# sup-26, SUPpressor in Caenorhabditis elegans

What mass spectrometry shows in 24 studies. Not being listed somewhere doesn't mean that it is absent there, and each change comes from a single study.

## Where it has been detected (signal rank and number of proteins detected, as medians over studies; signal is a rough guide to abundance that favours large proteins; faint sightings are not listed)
• whole body [rank 1400 of 4900 (6 studies, 540 to 2900)]
• whole animal [rank 1400 of 4700 (4 studies, 1200 to 2500)]
• embryo [rank 910 of 1900 (1 study)]
• whole worm [rank 790 of 1400 (1 study)]
• young adult [rank 1600 of 5200 (2 studies)]
• whole organism [rank 1500 of 4100 (6 studies, 740 to 2100)]
• dauer larva [rank 1400 of 3100 (1 study)]
• larva [rank 1600 of 3300 (1 study)]

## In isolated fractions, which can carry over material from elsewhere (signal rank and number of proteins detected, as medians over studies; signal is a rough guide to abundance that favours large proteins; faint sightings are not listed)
• whole-animal lysate, soluble fraction [rank 880 of 4000 (1 study)]

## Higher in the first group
• adult day 10 vs adult day 5, in single whole adult Caenorhabditis elegans worms: 1.6× (n=10)
• day 6 vs day 0, wild type, in insoluble protein aggregates from Caenorhabditis elegans: 3.3× (n=3)
• ufd-3 mutant vs wild type, in whole Caenorhabditis elegans worms: 1.7× (n=3)
• added Sip1 vs no added chaperone, in soluble fraction of lysate from non-synchronized hsp-17 deletion Caenorhabditis elegans heated at 37 °C: 1.9× (n=4)
• day 5 vs day 1 of adulthood, wild type, in whole adult C. elegans worms: 1.5× (n=4)
• daf-2(e1370) vs wild type, both at day 15 of adulthood, in whole adult C. elegans worms: 2.2× (n=4)
• adult day 12 vs adult day 2, both control RNAi, in whole adult Caenorhabditis elegans worms fed E. coli HT115: 3.9× (n=5)
• metformin (100 mM) vs untreated, in wild-type worms, in whole wild-type Caenorhabditis elegans worms grown on E. coli: 1.7× (n=3)

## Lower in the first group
• adult day 5 vs adult day 1, in single whole adult Caenorhabditis elegans worms: 1.7× (n=11)
• added Sip1 vs no added chaperone, in insoluble fraction of lysate from non-synchronized hsp-17 deletion Caenorhabditis elegans heated at 37 °C: 2.1× (n=4)

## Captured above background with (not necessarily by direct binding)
• UV-crosslinked vs non-crosslinked oligo(dT) capture, wild type, in oligo(dT) pull-downs from young adult wild-type Caenorhabditis elegans worms: 31× (n=2)
• UV-crosslinked vs non-crosslinked oligo(dT) capture, vhl-1(ok161) mutant, in oligo(dT) pull-downs from young adult vhl-1(ok161) mutant Caenorhabditis elegans worms: 9.6× (n=2)